# TG 18:1_34:5

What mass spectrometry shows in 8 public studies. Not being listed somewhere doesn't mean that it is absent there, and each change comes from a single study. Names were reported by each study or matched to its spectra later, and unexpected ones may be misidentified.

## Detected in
blood plasma (Homo sapiens); 3 studies
blood serum (Homo sapiens); 1 study
umbilical cord blood plasma (Homo sapiens); 1 study
MCF-7 cells (Homo sapiens); 1 study
T-47D cells (Homo sapiens); 1 study
liver (Mus musculus); 1 study
white adipose tissue (Myotis lucifugus); 1 study